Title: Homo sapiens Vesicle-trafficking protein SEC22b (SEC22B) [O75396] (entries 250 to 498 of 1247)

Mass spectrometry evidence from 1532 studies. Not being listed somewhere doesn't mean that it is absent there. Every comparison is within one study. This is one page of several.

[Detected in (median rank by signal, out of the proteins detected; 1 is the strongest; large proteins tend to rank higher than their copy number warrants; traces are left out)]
* T-REx-293 cells — rank 830 of 7100 (2 studies, 560 to 1100)
* HT-1080 cells — rank 700 of 5000 (5 studies, 580 to 990)
* astrocytes (Homo sapiens with Severe acute respiratory syndrome coronavirus 2) — rank 740 of 5600 (1 study)
* Huh7 cells (Homo sapiens with Poliovirus) — rank 420 of 1800 (1 study)
* glioblastoma — rank 580 of 3400 (8 studies, middle half 470 to 740)
* LS180 cells — rank 1000 of 11000 (1 study)
* iPSC-derived neurons — rank 820 of 6800 (6 studies, 430 to 1500)
* MCF7 and T47D cells — rank 860 of 7400 (1 study)
* carotid atherosclerotic plaque — rank 550 of 3000 (2 studies, 480 to 620)
* THP-1 cells — rank 670 of 4400 (20 studies, middle half 510 to 810)
* LNCaP AI cells — rank 820 of 6700 (1 study)
* pericytes (Homo sapiens with Severe acute respiratory syndrome coronavirus 2) — rank 810 of 6500 (1 study)
* perirhinal cortex — rank 700 of 4900 (1 study)
* U2OS cells — rank 700 of 4800 (20 studies, middle half 540 to 990)
* sonicate fluid — rank 530 of 2700 (1 study)
* monocytes — rank 550 of 2900 (4 studies, 490 to 590)
* 1411H cells — rank 460 of 2100 (1 study)
* prostate cancer cells — rank 690 of 4500 (4 studies, 300 to 820)
* HepaRG cells — rank 480 of 2200 (3 studies, 410 to 520)
* monocytes (Homo sapiens with Zika virus) — rank 550 of 2800 (1 study)
* AC16 cells (Homo sapiens with Severe acute respiratory syndrome coronavirus 2) — rank 680 of 4400 (1 study)
* Huh7 cells (Homo sapiens with Zika virus) — rank 440 of 1800 (1 study)
* RPE1 cells — rank 560 of 3000 (6 studies, 220 to 1100)
* brainstem — rank 650 of 4000 (1 study)
* SK-MEL-239 cells — rank 710 of 4700 (1 study)
* Ewing sarcoma cells — rank 880 of 7300 (1 study)
* distal colon — rank 410 of 1600 (1 study)
* NB1 cells — rank 950 of 8300 (2 studies, 630 to 1300)
* KGN cells — rank 660 of 4100 (3 studies, 620 to 760)
* BLM cells — rank 910 of 7700 (1 study)
* oral squamous cell carcinoma — rank 700 of 4600 (1 study)
* PL-21 cells — rank 790 of 5700 (1 study)
* astrocytes (Homo sapiens with Human immunodeficiency virus 1 with Severe acute respiratory syndrome coronavirus 2) — rank 780 of 5600 (1 study)
* amnion — rank 480 of 2100 (1 study)
* platelets — rank 580 of 3100 (7 studies, 520 to 1200)
* Purkinje cells — rank 610 of 3400 (1 study)
* ovary — rank 630 of 3600 (2 studies, 540 to 720)
* SH-SY5Y cells — rank 900 of 7300 (14 studies, middle half 770 to 1200)
* cerebral organoids — rank 780 of 5400 (9 studies, middle half 610 to 1600)
* Merkel cell carcinoma xenograft tumor (Homo sapiens with Mus musculus) — rank 1100 of 11000 (1 study)
* iPSC-derived astrocytes (Homo sapiens with JC polyomavirus) — rank 930 of 7600 (1 study)
* THP-1 macrophages — rank 680 of 4000 (10 studies, middle half 410 to 830)
* olfactory bulb — rank 620 of 3300 (1 study)
* infrarenal aorta — rank 520 of 2300 (1 study)
* iPSC-derived microglia — rank 870 of 6500 (3 studies, 390 to 980)
* Expi293F cells — rank 630 of 3400 (1 study)
* CD34+ bone marrow cells — rank 690 of 4100 (1 study)
* PC-3 cells — rank 820 of 5800 (10 studies, middle half 530 to 1400)
* brown adipocytes — rank 600 of 3100 (1 study)
* Huh1 cells — rank 830 of 5900 (2 studies, 620 to 1000)
* RD cells (Homo sapiens with Enterovirus A71) — rank 560 of 2600 (1 study)
* WPMY-1 cells — rank 600 of 3100 (1 study)
* adipocytes — rank 670 of 3700 (2 studies, 360 to 980)
* SK-N-SH cells (Homo sapiens with Severe acute respiratory syndrome coronavirus 2) — rank 750 of 4600 (1 study)
* Huh7 cells (Homo sapiens with Severe acute respiratory syndrome coronavirus 2) — rank 850 of 5900 (2 studies, 820 to 870)
* neutrophils — rank 590 of 2900 (5 studies, 340 to 1300)
* trophectoderm-like cells — rank 1000 of 8600 (1 study)
* lung airway cells — rank 430 of 1500 (1 study)
* breast cell lines — rank 540 of 2300 (1 study)
* umbilical vein endothelial cells — rank 710 of 4100 (6 studies, 520 to 840)
* LGG275 astrocytoma cells — rank 810 of 5300 (1 study)
* glioblastoma tumor — rank 620 of 3100 (1 study)
* circulating osteoprogenitor cells — rank 590 of 2900 (1 study)
* A-498 cells — rank 810 of 5300 (2 studies, 760 to 870)
* foreskin fibroblasts — rank 610 of 3000 (3 studies, 430 to 900)
* pancreatic tumor — rank 800 of 5100 (4 studies, 390 to 1000)
* kidney tubules — rank 790 of 5000 (1 study)
* Caco-2 cells — rank 750 of 4500 (7 studies, 390 to 1700)
* skin mast cells — rank 600 of 2900 (1 study)
* adrenal medulla — rank 550 of 2400 (1 study)
* nasal mucosa — rank 710 of 4000 (1 study)
* paraganglioma — rank 660 of 3500 (1 study)
* tonsil — rank 670 of 3600 (2 studies, 590 to 760)
* NCI-H660 cells — rank 1100 of 9500 (1 study)
* cytotrophoblast progenitor cells — rank 610 of 2900 (1 study)
* primary hepatocytes — rank 790 of 4900 (3 studies, 620 to 810)
* BE(2)-C cells — rank 840 of 5400 (2 studies, 730 to 940)
* LP-1 cells — rank 1000 of 8100 (1 study)
* bone marrow — rank 700 of 3800 (2 studies, 640 to 770)
* iPSC-derived macrophages — rank 760 of 4500 (4 studies, 500 to 1700)
* HUVEC-CS cells — rank 880 of 5900 (1 study)
* transplanted colon organoids — rank 780 of 4700 (1 study)
* brain organoids (Homo sapiens with Oropouche virus) — rank 830 of 5200 (1 study)
* iPSC-derived cardiomyocytes — rank 780 of 4600 (8 studies, middle half 700 to 1100)
* stem cell-derived cardiomyocyte aggregates — rank 720 of 4000 (1 study)
* brain microvascular endothelial cells — rank 800 of 4900 (5 studies, 710 to 880)
* proximal colon — rank 450 of 1600 (1 study)
* terminal ileum — rank 450 of 1500 (1 study)
* NCI-H2030 cells — rank 860 of 5600 (2 studies, 650 to 1100)
* B cells — rank 620 of 2900 (3 studies, 42 to 3100)
* urinary bladder — rank 640 of 3100 (2 studies, 400 to 870)
* skeletal muscle myotubes — rank 670 of 3400 (2 studies, 200 to 1100)
* A673 cells — rank 890 of 5900 (2 studies, 740 to 1000)
* SU-DIPGXIII cells — rank 590 of 2600 (1 study)
* iPSC-derived midbrain dopaminergic neurons — rank 960 of 6800 (2 studies, 840 to 1100)
* ARPE-19 cells — rank 940 of 6600 (2 studies, 760 to 1100)
* DLD-1 cells — rank 760 of 4200 (8 studies, middle half 690 to 1000)
* dermal microvascular endothelial cells — rank 950 of 6700 (2 studies, 940 to 960)
* UT-7 cells — rank 890 of 5900 (1 study)
* HL-60 cells — rank 790 of 4600 (6 studies, 530 to 1500)
* differentiated neural progenitor cells — rank 900 of 5900 (1 study)
* melanoma tumor — rank 610 of 2700 (1 study)
* blood platelets — rank 600 of 2600 (4 studies, 460 to 790)
* infected red blood cells (Plasmodium falciparum with Homo sapiens) — rank 510 of 1900 (1 study)
* JJN-3 cells — rank 1100 of 8400 (1 study)
* SCaBER cells — rank 860 of 5400 (1 study)
* MRC-5 cells — rank 700 of 3500 (3 studies, 160 to 910)
* SU.86.86 cells — rank 1000 of 7900 (1 study)
* head and neck squamous cell carcinoma tumor — rank 1100 of 9200 (1 study)
* lung adenocarcinoma cells — rank 990 of 7100 (2 studies, 660 to 1300)
* femoral artery — rank 710 of 3600 (1 study)
* T cells — rank 720 of 3700 (7 studies, 250 to 1500)
* peripheral blood leukemia cells — rank 890 of 5600 (3 studies, 620 to 1000)
* QBI-293 cells — rank 990 of 7000 (1 study)
* CuFi-5 cells — rank 720 of 3700 (1 study)
* liver microtissues — rank 430 of 1300 (1 study)
* SW1463 cells — rank 1100 of 8600 (1 study)
* gastric tumor tissue — rank 460 of 1500 (1 study)
* SD-1 cells — rank 900 of 5700 (1 study)
* low-grade serous ovarian cancer cells — rank 690 of 3400 (1 study)
* naive B cells — rank 680 of 3300 (2 studies, 660 to 710)
* Calu-3 cells — rank 1000 of 7400 (2 studies, 860 to 1200)
* RPMI-8226 cells — rank 940 of 6200 (2 studies, 820 to 1100)
* THP-1 cells (Homo sapiens with Semliki Forest virus) — rank 840 of 4900 (1 study)
* H1299 cells — rank 1000 of 7300 (3 studies, 760 to 1500)
* HEK293 Flp-In cells — rank 1100 of 8400 (1 study)
* memory T cells — rank 890 of 5500 (1 study)
* SaOS-2 cells — rank 880 of 5400 (2 studies, 730 to 1000)
* SK-N-BE(2) cells (Homo sapiens with Human alphaherpesvirus 3) — rank 900 of 5600 (1 study)
* fibroblasts (Homo sapiens with Human betaherpesvirus 5) — rank 1000 of 6900 (1 study)
* vertebral bone marrow — rank 340 of 760 (1 study)
* OE19 cells — rank 690 of 3200 (1 study)
* PSN1 cells — rank 1100 of 8900 (1 study)
* liver — rank 830 of 4700 (20 studies, middle half 660 to 1100)
* NCI-H292 cells — rank 550 of 2000 (1 study)
* ascending colon — rank 580 of 2300 (1 study)
* LNCaP cells — rank 860 of 5000 (8 studies, middle half 700 to 990)
* neural progenitor cells — rank 980 of 6500 (4 studies, 470 to 1300)
* LS1034 cells — rank 1100 of 7900 (1 study)
* A375 cells — rank 940 of 5900 (14 studies, middle half 810 to 1500)
* pancreatic islets — rank 840 of 4700 (3 studies, 330 to 900)
* fibroblastic foci — rank 550 of 2000 (2 studies, 510 to 580)
* NALM-6 cells — rank 1100 of 8100 (1 study)
* THP-1 macrophages (Homo sapiens with Vaccinia virus) — rank 1000 of 7200 (1 study)
* tumor — rank 980 of 6200 (1 study)
* colorectal tumor — rank 790 of 4000 (5 studies, 640 to 1400)
* rectal cancer — rank 790 of 4000 (1 study)
* LM3 cells — rank 900 of 5300 (1 study)
* neural stem cells — rank 1100 of 8400 (2 studies, 830 to 1500)
* HEK293 cells — rank 970 of 5900 (48 studies, middle half 750 to 1300)
* double-positive cells — rank 950 of 5800 (1 study)
* Panc 10.05 cells — rank 930 of 5500 (1 study)
* pluripotent stem cells — rank 940 of 5600 (1 study)
* cartilage — rank 320 of 620 (1 study)
* alveoli — rank 470 of 1400 (1 study)
* kidney cortex — rank 860 of 4600 (2 studies, 810 to 910)
* retinal pigment epithelium — rank 1100 of 7100 (1 study)
* teratoma — rank 740 of 3400 (1 study)
* lymphoblastoid cells — rank 760 of 3600 (2 studies, 580 to 950)
* prostate tumor xenograft — rank 490 of 1500 (1 study)
* HEK293T cells (Homo sapiens with Human immunodeficiency virus 2) — rank 360 of 820 (1 study)
* synovial membrane — rank 1100 of 7000 (1 study)
* peripheral blood mononuclear cells — rank 980 of 5900 (5 studies, 610 to 1500)
* H1944 cells — rank 660 of 2700 (1 study)
* Jurkat cells — rank 1000 of 6200 (17 studies, middle half 690 to 1400)
* thoracic aorta — rank 1100 of 6800 (1 study)
* MDA-MB-468 cells — rank 960 of 5600 (5 studies, 830 to 1500)
* colon — rank 840 of 4300 (8 studies, middle half 670 to 1000)
* MDA-MB-435 cells — rank 580 of 2000 (1 study)
* bronchial epithelial cells — rank 780 of 3700 (3 studies, 760 to 1400)
* thymus — rank 710 of 3100 (1 study)
* MDA-MB-231 cells — rank 840 of 4300 (36 studies, middle half 630 to 1100)
* liver spheroids — rank 780 of 3700 (2 studies, 470 to 1100)
* CD3+ T cells — rank 720 of 3100 (1 study)
* VCaP cells — rank 1000 of 6300 (2 studies, 790 to 1300)
* synovial fibroblasts — rank 600 of 2200 (3 studies, 92 to 880)
* RS4;11 cells — rank 990 of 5800 (1 study)
* SK-N-SH cells (Homo sapiens with West Nile virus) — rank 730 of 3200 (1 study)
* 3D bone model — rank 750 of 3300 (1 study)
* blood neutrophils — rank 810 of 3800 (9 studies, middle half 600 to 1200)
* UMRC-2 cells — rank 640 of 2400 (1 study)
* lung — rank 740 of 3200 (10 studies, middle half 540 to 920)
* Huh7 cells (Homo sapiens with SARS coronavirus) — rank 1100 of 6500 (1 study)
* T-ALL cells — rank 910 of 4800 (2 studies, 760 to 1100)
* neurons — rank 1000 of 5800 (1 study)
* Mono-Mac-6 cells — rank 1000 of 6000 (1 study)
* 22Rv1 cells — rank 940 of 5100 (9 studies, middle half 620 to 1200)
* naive T cells — rank 970 of 5400 (1 study)
* Panc-1 cells — rank 990 of 5600 (8 studies, middle half 700 to 1100)
* Mast97 cells — rank 1200 of 8700 (1 study)
* MAST109 cells — rank 1200 of 8700 (1 study)
* prefrontal cortex — rank 940 of 5000 (2 studies, 910 to 960)
* LS174T cells — rank 910 of 4700 (2 studies, 690 to 1100)
* conventional CD4+ T cells — rank 730 of 3000 (1 study)
* SET-2 cells — rank 1000 of 5900 (1 study)
* SW480 cells — rank 1100 of 6500 (9 studies, middle half 980 to 1200)
* subcutaneous adipose tissue — rank 740 of 3100 (4 studies, 420 to 910)
* nasal epithelium ALI culture — rank 880 of 4300 (1 study)
* colorectal cancer organoids — rank 1100 of 6300 (2 studies, 800 to 1300)
* MOLT-4 cells — rank 1000 of 5600 (2 studies, 850 to 1100)
* keratinocytes — rank 850 of 4100 (6 studies, 590 to 2100)
* T24 cells — rank 880 of 4400 (4 studies, 420 to 1100)
* blastocyst — rank 1000 of 5800 (1 study)
* sperm — rank 680 of 2600 (9 studies, middle half 520 to 870)
* 293T cells (Homo sapiens with Severe acute respiratory syndrome coronavirus 2) — rank 1200 of 7600 (1 study)
* ML-2 cells — rank 1000 of 5800 (1 study)
* KCNR cells — rank 1300 of 8700 (1 study)
* ileal surface epithelium — rank 440 of 1100 (1 study)
* nasal epithelium ALI culture (Homo sapiens with Severe acute respiratory syndrome coronavirus 2) — rank 880 of 4300 (1 study)
* MIA PaCa-2 cells — rank 970 of 5200 (11 studies, middle half 750 to 1500)
* SUP-T1 cells — rank 700 of 2700 (2 studies, 470 to 930)
* CD4+CCR6+ T cells — rank 950 of 5000 (1 study)
* pancreatic tumor epithelium — rank 760 of 3200 (1 study)
* kidney tubulointerstitium — rank 1100 of 6800 (1 study)
* vertebra bone marrow — rank 1000 of 5400 (1 study)
* mature scar — rank 510 of 1400 (1 study)
* ECRF24 cells — rank 780 of 3300 (1 study)
* intestine — rank 660 of 2400 (2 studies, 230 to 1100)
* GAMG cells — rank 1100 of 7000 (2 studies, 1100 to 1200)
* brain — rank 910 of 4500 (4 studies, 490 to 1600)
* colon mucosa — rank 830 of 3700 (4 studies, 560 to 1500)
* 293T cells — rank 1000 of 5400 (2 studies, 890 to 1100)
* epidermis — rank 620 of 2100 (4 studies, 560 to 1200)
* hepatocytes — rank 820 of 3500 (7 studies, 570 to 1500)
* bone marrow plasma cells — rank 970 of 4900 (2 studies, 840 to 1100)
* left atrium — rank 1000 of 5300 (1 study)
* UPMM2 cells — rank 750 of 3000 (1 study)
* stratum corneum — rank 820 of 3500 (1 study)
* OCI-AML2 cells — rank 1000 of 5200 (2 studies, 760 to 1200)
* SK-N-SH cells — rank 800 of 3300 (1 study)
* lung alveoli — rank 570 of 1700 (1 study)
* HSC-6 cells — rank 790 of 3200 (1 study)
* SK-N-SH cells (Homo sapiens with Japanese encephalitis virus) — rank 780 of 3200 (1 study)
* MelJuSo cells — rank 990 of 5000 (2 studies, 870 to 1100)
* HEL92.1.7 cells — rank 1100 of 5800 (1 study)
* pancreatic duct-like organoids — rank 1000 of 5200 (2 studies, 900 to 1100)
* frontal lobe — rank 760 of 3000 (1 study)
* regulatory T cells — rank 780 of 3100 (1 study)
* iPSC-derived podocytes — rank 820 of 3400 (1 study)
* liver sinusoidal endothelial cells — rank 1200 of 6800 (1 study)
* epidermal keratinocytes — rank 770 of 2900 (3 studies, 760 to 1700)
* NCI-H1975 cells — rank 1000 of 5500 (2 studies, 840 to 1300)
* BJ fibroblasts — rank 710 of 2500 (1 study)
* maternal-fetal contact region — rank 490 of 1200 (1 study)
* SK-OV-3 cells — rank 890 of 3900 (5 studies, 420 to 1100)
* Calu-3 cells (Homo sapiens with Severe acute respiratory syndrome coronavirus 2) — rank 1200 of 7400 (4 studies, 1100 to 1800)
* MD55A3 cells — rank 1200 of 7700 (1 study)
* right atrial appendage — rank 890 of 3900 (1 study)
* HT-29 cells — rank 1200 of 7100 (6 studies, 910 to 1900)